Mouse spleen metabolites after 9 Gy total-body irradiation in iron-loaded animals (positive-mode LC-MS)

Mice were given intravenous iron dextran (50 mg iron over two weeks) to model transfusional iron overload. They then received 9 Gy of cesium-137 gamma radiation as two fractions three hours apart, or no irradiation. Spleens were collected four days later and extracted with methanol, acetonitrile and water. Doses in this range destroy the bone marrow and the radiosensitive lymphocytes of the spleen.

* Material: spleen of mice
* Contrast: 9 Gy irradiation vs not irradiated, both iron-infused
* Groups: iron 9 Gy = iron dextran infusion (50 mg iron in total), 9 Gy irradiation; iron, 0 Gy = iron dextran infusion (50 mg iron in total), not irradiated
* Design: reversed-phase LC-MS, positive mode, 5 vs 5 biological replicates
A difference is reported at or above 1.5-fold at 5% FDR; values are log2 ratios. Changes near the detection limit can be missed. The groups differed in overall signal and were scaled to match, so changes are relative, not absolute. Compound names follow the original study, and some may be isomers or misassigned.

Of 100 compounds tested, 14 were higher and 20 lower in “iron 9 Gy” than in “iron, 0 Gy”.

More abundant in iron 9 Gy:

| Compound | Log2 ratio | Replicates agreeing | q |
| --- | --- | --- | --- |
| Cystine | +1.6 | 5/5 | 0.004 |
| Putrescine | +1.6 | 5/5 | 9e-05 |
| Kynurenine | +1.0 | 5/5 | 0.009 |
| Indole | +1.0 | 5/5 | 0.003 |
| N1-Acetylspermidine | +1.0 | 5/5 | 0.005 |
| Tryptophan | +0.9 | 5/5 | 0.0006 |
| Cysteine | +0.8 | 5/5 | 0.02 |
| Indolepyruvic acid | +0.8 | 5/5 | 0.002 |
| Tyrosine | +0.8 | 5/5 | 0.002 |
| Phenylalanine | +0.7 | 5/5 | 0.006 |
| Creatine | +0.7 | 5/5 | 0.005 |
| Isoleucine | +0.7 | 5/5 | 0.009 |
| Allantoic acid | +0.6 | 5/5 | 0.02 |
| Arginine | +0.6 | 5/5 | 0.01 |

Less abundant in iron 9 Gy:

| Metabolite | Log2 ratio | Replicates agreeing | q |
| --- | --- | --- | --- |
| CMP-N-acetylneuraminic acid | -2.4 | 4/4 | 5e-05 |
| Glutathione disulfide | -2.0 | 5/5 | 5e-05 |
| AMP | -1.6 | 5/5 | 0.002 |
| Hypoxanthine | -1.4 | 5/5 | 0.0006 |
| 5'-Methylthioadenosine | -1.3 | 5/5 | 0.0006 |
| CAR 4:0 | -1.3 | 5/5 | 0.0006 |
| Acetylcholine | -1.2 | 5/5 | 0.0005 |
| Aspartic acid | -1.2 | 5/5 | 0.0003 |
| Carnitine | -1.1 | 5/5 | 0.0006 |
| Dopamine | -1.1 | 5/5 | 0.002 |
| Cytosine | -1.0 | 5/5 | 0.001 |
| Anthranilic acid | -1.0 | 5/5 | 0.005 |
| Carnosine | -1.0 | 5/5 | 0.002 |
| Dimethylglycine | -0.9 | 5/5 | 0.0008 |
| Glutamic acid | -0.9 | 5/5 | 0.001 |
| Glutathione | -0.9 | 5/5 | 0.005 |
| trans-4-Hydroxyproline | -0.8 | 5/5 | 0.007 |
| Cytidine | -0.8 | 5/5 | 0.01 |
| CAR 6:0 | -0.8 | 5/5 | 0.01 |
| Kynurenic acid | -0.8 | 5/5 | 0.01 |

Putrescine and N1-acetylspermidine rose together with tryptophan, kynurenine, indolepyruvic acid, tyrosine and phenylalanine. Oxidized and reduced glutathione, 5'-methylthioadenosine and CMP-N-acetylneuraminic acid fell. Lymphocytes are lost from the spleen within days of such doses, so some of these differences may reflect altered cell composition rather than changes within the same cells.